Title: Trypanosoma cruzi Tc00.1047053511353.10 (peptidylprolyl isomerase) [Q4CZN2]

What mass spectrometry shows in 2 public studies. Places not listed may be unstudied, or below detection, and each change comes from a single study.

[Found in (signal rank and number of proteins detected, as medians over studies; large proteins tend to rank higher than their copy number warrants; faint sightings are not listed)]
amastigotes	rank 220 of 4700 (1 study)
trypomastigotes	rank 370 of 3400 (1 study)
epimastigotes	rank 780 of 7500 (1 study)
cultured cells	rank 760 of 1900 (1 study)

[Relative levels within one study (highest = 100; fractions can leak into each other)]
amastigotes 100, trypomastigotes 65, epimastigotes 29

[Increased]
Trypanosoma cruzi CL Brener parasites | amastigote vs epimastigote stage | 3.2x (n=8)